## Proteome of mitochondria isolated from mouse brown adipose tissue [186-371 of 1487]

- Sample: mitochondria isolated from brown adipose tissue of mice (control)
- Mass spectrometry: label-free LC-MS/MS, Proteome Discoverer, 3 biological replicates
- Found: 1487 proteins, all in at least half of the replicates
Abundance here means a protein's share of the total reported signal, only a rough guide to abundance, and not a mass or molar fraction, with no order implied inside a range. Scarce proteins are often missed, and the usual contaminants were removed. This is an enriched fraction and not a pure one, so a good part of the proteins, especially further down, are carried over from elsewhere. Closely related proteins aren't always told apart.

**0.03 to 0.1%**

| Gene | Protein | Usual location |
| --- | --- | --- |
| Abcd3 | ATP-binding cassette sub-family D member 3 |  |
| Abhd11 | sn-1-specific diacylglycerol lipase ABHD11 | mitochondrion |
| Acaca | Acetyl-CoA carboxylase 1 | cytoplasm and cytosol |
| Acad10 | Acyl-CoA dehydrogenase family member 10 |  |
| Acad9 | Complex I assembly factor ACAD9, mitochondrial | mitochondrion |
| Acadsb | Short/branched chain specific acyl-CoA dehydrogenase, mitochondrial | mitochondrion |
| Acot11 | Acyl-coenzyme A thioesterase 11 | mitochondrion and cytoplasm |
| Acot13 | Acyl-coenzyme A thioesterase 13 | cytoplasm and cytosol |
| Acot9 | Acyl-coenzyme A thioesterase 9, mitochondrial | mitochondrion |
| Acsf2 | Medium-chain acyl-CoA ligase ACSF2, mitochondrial | mitochondrion |
| Acsf3 | Malonate--CoA ligase ACSF3, mitochondrial | mitochondrion |
| Acss1 | Acetyl-coenzyme A synthetase 2-like, mitochondrial | mitochondrion |
| Acss3 | Acyl-CoA synthetase short-chain family member 3, mitochondrial | mitochondrion |
| Actb | Actin, cytoplasmic 1 | cytoplasm and cytoskeleton |
| Adhfe1 | Hydroxyacid-oxoacid transhydrogenase, mitochondrial | mitochondrion |
| Afg1l | AFG1-like ATPase | mitochondrion |
| Akr1b10 | Aldo-keto reductase family 1, member B10 (aldose reductase) |  |
| Aldoa | Fructose-bisphosphate aldolase A | cytoplasm and myofibril |
| Anxa2 | Annexin A2 | secreted and extracellular space |
| Aoc3 | Amine oxidase [copper-containing] 3 | cell membrane |
| Apoo | MICOS complex subunit Mic26 | mitochondrion and endoplasmic reticulum |
| Atp2a1 | Sarcoplasmic/endoplasmic reticulum calcium ATPase 1 | endoplasmic reticulum and sarcoplasmic reticulum membrane |
| Atp5f1c | ATP synthase F(1) complex subunit gamma, mitochondrial | mitochondrion |
| Atp5me | ATP synthase F(0) complex subunit e, mitochondrial | mitochondrion |
| Atp5mg | ATP synthase F(0) complex subunit g, mitochondrial | mitochondrion |
| Atp5pb | ATP synthase peripheral stalk subunit b, mitochondrial | mitochondrion |
| Atp5pf | ATP synthase peripheral stalk subunit F6, mitochondrial | mitochondrion |
| Atp5po | ATP synthase peripheral stalk subunit OSCP, mitochondrial | mitochondrion |
| Auh | Methylglutaconyl-CoA hydratase, mitochondrial |  |
| Bckdhb | 2-oxoisovalerate dehydrogenase subunit beta, mitochondrial | mitochondrion |
| Bcs1l | Mitochondrial chaperone BCS1 | mitochondrion |
| Bphl | Serine hydrolase BPHL | mitochondrion |
| Bsg | Basigin |  |
| Ca5b | Carbonic anhydrase 5B, mitochondrial | mitochondrion |
| Calm2 | Calmodulin-2 | cytoplasm and cytoskeleton |
| Calr | Calreticulin | endoplasmic reticulum and cytoplasm |
| Cat | Catalase | peroxisome |
| Cavin1 | Caveolae-associated protein 1 | membrane and caveola |
| Cbr4 | 3-oxoacyl-[acyl-carrier-protein] reductase | mitochondrion |
| Ccdc51 | Mitochondrial potassium channel | mitochondrion |
| Chdh | Choline dehydrogenase, mitochondrial | mitochondrion |
| Clpp | ATP-dependent Clp protease proteolytic subunit, mitochondrial | mitochondrion |
| Clpx | ATP-dependent clpX-like chaperone, mitochondrial | mitochondrion |
| Coasy | Bifunctional coenzyme A synthase | cytoplasm and mitochondrion |
| Col4a1 | Collagen alpha-1(IV) chain | secreted and extracellular space |
| Col6a3 | Collagen, type VI, alpha 3 |  |
| Coq5 | 2-methoxy-6-polyprenyl-1,4-benzoquinol methylase, mitochondrial | mitochondrion |
| Coq6 | Ubiquinone biosynthesis monooxygenase COQ6, mitochondrial | mitochondrion and Golgi |
| Cox7a2l | Cytochrome c oxidase subunit 7A2-like, mitochondrial | mitochondrion |
| Cox7c | Cytochrome c oxidase subunit 7C, mitochondrial | mitochondrion |
| Ctsb | Cathepsin B | lysosome and melanosome |
| Ctsd | Cathepsin D | lysosome and melanosome |
| Cyb5r1 | NADH-cytochrome b5 reductase 1 | membrane |
| Dhrs4 | Dehydrogenase/reductase SDR family member 4 | peroxisome |
| Echdc1 | Ethylmalonyl-CoA decarboxylase | cytoplasm and cytosol |
| Eno1 | Alpha-enolase | cytoplasm and cell membrane |
| Enpep | Glutamyl aminopeptidase | cell membrane |
| Ephx2 | Bifunctional epoxide hydrolase 2 | cytoplasm and peroxisome |
| Fahd2a | Oxaloacetate tautomerase Fahd2a, mitochondrial | mitochondrion |
| Fam162a | Protein FAM162A | mitochondrion |
| Gapdh | Glyceraldehyde-3-phosphate dehydrogenase |  |
| Gfm1 | Elongation factor G, mitochondrial | mitochondrion |
| Gm2a | Ganglioside GM2 activator | lysosome |
| Got2 | Aspartate aminotransferase, mitochondrial | mitochondrion and cell membrane |
| Gpd1 | Glycerol-3-phosphate dehydrogenase |  |
| Gpx4 | Phospholipid hydroperoxide glutathione peroxidase GPX4 | mitochondrion and cytoplasm |
| Grpel1 | GrpE protein homolog 1, mitochondrial | mitochondrion |
| Gstk1 | Glutathione S-transferase kappa 1 | mitochondrion |
| H2az2 | Histone H2A.V | nucleus and chromosome |
| H2bc24 | Histone H2B |  |
| H4c1 | Histone H4 | nucleus and chromosome |
| Hccs | Holocytochrome c-type synthase | mitochondrion and membrane |
| Hk1 | Hexokinase-1 | mitochondrion and cytoplasm |
| Hmgcl | Hydroxymethylglutaryl-CoA lyase, mitochondrial | mitochondrion and peroxisome |
| Hsd17b8 | (3R)-3-hydroxyacyl-CoA dehydrogenase | mitochondrion |
| Hspa5 | Endoplasmic reticulum chaperone BiP | endoplasmic reticulum and melanosome |
| Hspa8 | Heat shock cognate 71 kDa protein | cytoplasm and melanosome |
| Krt8 | Keratin, type II cytoskeletal 8 | cytoplasm and nucleus |
| Lap3 | Cytosol aminopeptidase | cytoplasm |
| Ldhd | Probable D-lactate dehydrogenase, mitochondrial | mitochondrion |
| Mcee | Methylmalonyl-CoA epimerase, mitochondrial | mitochondrion |
| Mgll | Monoglyceride lipase | cytoplasm and cytosol |
| Mlycd | Malonyl-CoA decarboxylase, mitochondrial | cytoplasm and mitochondrion |
| Mmaa | Methylmalonic aciduria type A homolog, mitochondrial | mitochondrion and cytoplasm |
| Mrpl12 | Large ribosomal subunit protein bL12m | mitochondrion |
| Mrpl37 | Large ribosomal subunit protein mL37 | mitochondrion |
| Mrpl53 | Large ribosomal subunit protein mL53 | mitochondrion |
| mt-Co3 | Cytochrome c oxidase subunit 3 | mitochondrion |
| Mtatp8 | ATP synthase F(0) complex subunit 8 | mitochondrion |
| Mtch2 | Mitochondrial carrier homolog 2 | mitochondrion |
| Mtfr1l | Mitochondrial fission regulator 1-like | mitochondrion |
| Mtnd4 | NADH-ubiquinone oxidoreductase chain 4 | mitochondrion |
| Mtx1 | Metaxin-1 |  |
| Myh1 | Myosin-1 | cytoplasm and myofibril |
| Myh7 | Myosin-7 | cytoplasm and myofibril |
| Myl1 | Myosin light chain 1/3, skeletal muscle isoform |  |
| Myom2 | Myomesin 2 |  |
| Ndufab1 | Acyl carrier protein |  |
| Ndufaf1 | Complex I intermediate-associated protein 30, mitochondrial | mitochondrion |
| Ndufaf4 | NADH dehydrogenase [ubiquinone] 1 alpha subcomplex assembly factor 4 | mitochondrion and membrane |
| Ndufb1 | NADH dehydrogenase [ubiquinone] 1 beta subcomplex subunit 1 | mitochondrion |
| Ndufb2 | NADH dehydrogenase [ubiquinone] 1 beta subcomplex subunit 2, mitochondrial | mitochondrion |
| Ndufb4 | NADH dehydrogenase [ubiquinone] 1 beta subcomplex subunit 4 | mitochondrion |
| Ndufb8 | NADH dehydrogenase [ubiquinone] 1 beta subcomplex subunit 8, mitochondrial | mitochondrion |
| Ndufs5 | NADH dehydrogenase [ubiquinone] iron-sulfur protein 5 | mitochondrion |
| Ndufv2 | NADH dehydrogenase [ubiquinone] flavoprotein 2, mitochondrial | mitochondrion |
| Nfu1 | NFU1 iron-sulfur cluster scaffold homolog, mitochondrial | mitochondrion and cytoplasm |
| Nipsnap2 | Glioblastoma amplified sequence |  |
| Oat | Ornithine aminotransferase, mitochondrial | mitochondrion |
| Ociad1 | OCIA domain-containing protein 1 | endosome |
| Oxct1 | Succinyl-CoA:3-ketoacid coenzyme A transferase 1, mitochondrial | mitochondrion |
| Pdk4 | [Pyruvate dehydrogenase (acetyl-transferring)] kinase isozyme 4, mitochondrial | mitochondrion |
| Pgk1 | Phosphoglycerate kinase 1 | cytoplasm and cytosol |
| Pitrm1 | Presequence protease, mitochondrial | mitochondrion |
| Pkm | Pyruvate kinase PKM | cytoplasm and nucleus |
| Pmpca | Mitochondrial-processing peptidase subunit alpha | mitochondrion |
| Prdx5 | Peroxiredoxin-5, mitochondrial | mitochondrion and cytoplasm |
| Psap | Prosaposin |  |
| Ptges2 | Prostaglandin E synthase 2 | Golgi and nucleus |
| Ptgr3 | Prostaglandin reductase-3 | peroxisome |
| Rmdn1 | Regulator of microtubule dynamics protein 1 | cytoplasm and cytoskeleton |
| Rmdn3 | Regulator of microtubule dynamics protein 3 | mitochondrion and cytoplasm |
| Rmnd1 | Required for meiotic nuclear division protein 1 homolog | mitochondrion |
| Sdhc | Succinate dehydrogenase cytochrome b560 subunit, mitochondrial | mitochondrion |
| Serpinh1 | Serpin H1 | endoplasmic reticulum |
| Sfxn1 | Sideroflexin-1 | mitochondrion |
| Sfxn5 | Sideroflexin-5 | mitochondrion |
| Shmt2 | Serine hydroxymethyltransferase, mitochondrial | mitochondrion and cytoplasm |
| Slc25a11 | Mitochondrial 2-oxoglutarate/malate carrier protein | mitochondrion |
| Slc25a22 | Mitochondrial glutamate carrier 1 | mitochondrion |
| Slc25a42 | Mitochondrial coenzyme A transporter SLC25A42 | mitochondrion |
| Slc25a51 | Mitochondrial nicotinamide adenine dinucleotide transporter SLC25A51 | mitochondrion |
| Slc27a1 | Long-chain fatty acid transport protein 1 | cell membrane and mitochondrion |
| Smim12 | Small integral membrane protein 12 | membrane |
| Sod1 | Superoxide dismutase [Cu-Zn] | cytoplasm and nucleus |
| Sptan1 | Spectrin alpha chain, non-erythrocytic 1 | cytoplasm and cytoskeleton |
| Sptbn1 | Spectrin beta chain, non-erythrocytic 1 | cytoplasm and cytoskeleton |
| Taldo1 | Transaldolase | nucleus and cytoplasm |
| Timm10 | Mitochondrial import inner membrane translocase subunit Tim10 | mitochondrion |
| Timm44 | Mitochondrial import inner membrane translocase subunit TIM44 | mitochondrion |
| Tln1 | Talin-1 | cell projection and ruffle membrane |
| Tmed4 | Transmembrane emp24 domain-containing protein 4 | endoplasmic reticulum |
| Tmem143 | Transmembrane protein 143 | membrane |
| Tomm70 | Mitochondrial import receptor subunit TOM70 | mitochondrion |
| Tst | Thiosulfate sulfurtransferase | mitochondrion |
| Ttn | Titin | cytoplasm and nucleus |
| Uqcr10 | Cytochrome b-c1 complex subunit 9 | mitochondrion |
| Vdac3 | Non-selective voltage-gated ion channel VDAC3 | mitochondrion and membrane |

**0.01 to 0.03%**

| Gene | Name | Usual location |
| --- | --- | --- |
| Acaa1a | 3-ketoacyl-CoA thiolase A, peroxisomal | peroxisome |
| Acsl5 | Long-chain-fatty-acid--CoA ligase 5 | mitochondrion and endoplasmic reticulum |
| Adipoq | Adiponectin | secreted |
| Aldh9a1 | 4-trimethylaminobutyraldehyde dehydrogenase | cytoplasm and cytosol |
| Ank1 | Ank1 protein |  |
| Anxa6 | Annexin A6 | cytoplasm and melanosome |
| Ca2 | Carbonic anhydrase 2 | cytoplasm and cell membrane |
| Cbr1 | Carbonyl reductase [NADPH] 1 | cytoplasm |
| Chchd6 | MICOS complex subunit Mic25 | mitochondrion |
| Cisd3 | CDGSH iron-sulfur domain-containing protein 3, mitochondrial |  |
| Coq3 | Ubiquinone biosynthesis O-methyltransferase, mitochondrial | mitochondrion |
| Cpa3 | Mast cell carboxypeptidase A | cytoplasmic vesicle and secretory vesicle |
| Cyb5b | Cytochrome b5 type B | mitochondrion |
| Cyp27a1 | Sterol 26-hydroxylase, mitochondrial | mitochondrion |
| Dhodh | Dihydroorotate dehydrogenase (quinone), mitochondrial | mitochondrion |
| Dnaja3 | DnaJ homolog subfamily A member 3, mitochondrial | mitochondrion and cytoplasm |
| H3c1 | Histone H3.1 | nucleus and chromosome |
| Hint2 | Adenosine 5'-monophosphoramidase HINT2 | mitochondrion |
| Hsd17b4 | Peroxisomal multifunctional enzyme type 2 | peroxisome |
| Hsp90b1 | Endoplasmin | endoplasmic reticulum and sarcoplasmic reticulum lumen |
| Kyat3 | Kynurenine--oxoglutarate transaminase 3 |  |
| Lipe | Hormone-sensitive lipase | cell membrane and membrane |
| Maoa | Amine oxidase [flavin-containing] A | mitochondrion |
| Mrps22 | Small ribosomal subunit protein mS22 | mitochondrion |
| Mtnd5 | NADH-ubiquinone oxidoreductase chain 5 | mitochondrion |
| Nfs1 | Cysteine desulfurase | mitochondrion |
| Nit2 | Omega-amidase NIT2 | cytoplasm |
| Pck2 | Phosphoenolpyruvate carboxykinase (GTP) |  |
| Pdia3 | Protein disulfide-isomerase A3 | endoplasmic reticulum and melanosome |
| Pdk1 | [Pyruvate dehydrogenase (acetyl-transferring)] kinase isozyme 1, mitochondrial | mitochondrion |
| Ppa2 | Inorganic pyrophosphatase 2, mitochondrial | mitochondrion |
| Rab1b | Ras-related protein Rab-1B | cytoplasm and membrane |
| Sars2 | Serine--tRNA ligase, mitochondrial | mitochondrion |
| Sdhd | Succinate dehydrogenase [ubiquinone] cytochrome b small subunit, mitochondrial | mitochondrion |
| Txnrd2 | Thioredoxin-disulfide reductase |  |
| Ucp3 | Putative mitochondrial transporter UCP3 | mitochondrion |
| Vcp | Transitional endoplasmic reticulum ATPase | cytoplasm and cytosol |
| Yme1l1 | ATP-dependent zinc metalloprotease YME1L1 | mitochondrion |